## Rasa3 – Ras GTPase-activating protein 3 in Rattus norvegicus

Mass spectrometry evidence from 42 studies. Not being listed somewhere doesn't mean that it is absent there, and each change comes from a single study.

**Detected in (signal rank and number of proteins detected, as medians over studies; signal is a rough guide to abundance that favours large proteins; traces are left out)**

blood: #490 of 1400 (1 study)
frontal cortex: #1800 of 5800 (2 studies, 850 to 2700)
cerebellum molecular layer: #1700 of 5100 (1 study)
lateral septum: #1500 of 3800 (1 study)
spleen: #1300 of 2600 (1 study)
medial prefrontal cortex: #1700 of 4500 (1 study)
biotube graft: #1100 of 1600 (1 study)
hippocampus: #2000 of 4800 (7 studies, 1500 to 2700)
spinal cord: #2300 of 5500 (4 studies, 790 to 3200)
oligodendrocyte precursor cells: #1800 of 3400 (1 study)
cerebellar white matter: #2200 of 4900 (1 study)
trigeminal ganglion: #2200 of 4800 (1 study)
brain: #2100 of 3600 (4 studies, 1900 to 2600)
bone marrow mesenchymal stromal cells: #3000 of 7300 (1 study)
RCS cells: #2100 of 3400 (1 study)
nucleus accumbens: #2800 of 5900 (2 studies, 2700 to 3000)
INS-1 832/13 cells: #2200 of 3200 (1 study)
glomerulus: #3100 of 6200 (1 study)
left atrium: #3000 of 5600 (1 study)
medial amygdala: #2700 of 4500 (1 study)
primitive heart tube: #3500 of 7100 (1 study)
cerebral cortex: #2600 of 3900 (1 study)
NR8383 cells: #3300 of 6000 (1 study)
heart: #3500 of 6700 (1 study)
heart primordium: #3800 of 7200 (1 study)
right ventricle: #3400 of 5300 (1 study)
right atrium: #3700 of 5700 (1 study)
neurointermediate lobe of pituitary: #4600 of 7400 (2 studies)
INS-1E cells: #5700 of 10000 (1 study)
kidney: #5100 of 7600 (2 studies, 4700 to 5500)

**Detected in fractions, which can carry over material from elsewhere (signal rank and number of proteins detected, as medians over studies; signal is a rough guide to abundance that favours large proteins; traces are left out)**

frontal cortex, synaptosomes: #830 of 6700 (1 study)

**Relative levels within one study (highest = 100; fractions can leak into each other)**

tumor cell spheroids 100, angiotumoroids 30, microvascular fragment spheroids 25
fractions of INS-1E cells: cytoplasm 100, whole 27, membranes 25, nucleus 25

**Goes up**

Tbx18 transduction vs GFP transduction, in neonatal rat ventricular myocytes in culture: 1.5x (n=5)
3D spheroid culture vs 2D monolayer culture, in primary cells from DMBA-induced mammary tumours of female Wistar rats, expanded in culture: 1.7x (n=5)

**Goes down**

angiotumoroid (tumor cells plus microvascular fragments) vs tumor cell spheroid, in angiotumoroids of primary rat breast tumor cells co-cultured with adipose-derived microvascular fragments in low-attachment culture vs spheroids of primary rat breast tumor cells grown in low-attachment culture: 3.3x (n=4)
iE-DAP (24 h) vs untreated, in rat alveolar macrophage NR8383 cells: 1.6x (n=4)

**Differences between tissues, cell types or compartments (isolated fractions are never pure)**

cytoplasm vs total lysate, in Rattus norvegicus INS-1E cells: 2.6x higher (n=3)
tubules vs glomeruli, after ex vivo perifusion, in Rattus norvegicus: 13x lower (n=3)

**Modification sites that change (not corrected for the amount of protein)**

S809 phosphorylation (Q9QYJ2): thapsigargin vs untreated, in differentiated rat L6 myotubes: 2.3x higher (n=4)
S809 phosphorylation (Q9QYJ2): TPA vs untreated, in differentiated rat L6 myotubes: 2.6x higher (n=3)
S809 phosphorylation (Q9QYJ2): hyperosmotic stress vs untreated, in differentiated rat L6 myotubes: 2.5x higher (n=3)
S827 phosphorylation (Q9QYJ2): hyperosmotic stress vs untreated, in differentiated rat L6 myotubes: 4.1x higher (n=3)
S830 phosphorylation (Q9QYJ2): hyperosmotic stress vs untreated, in differentiated rat L6 myotubes: 4.5x higher (n=3)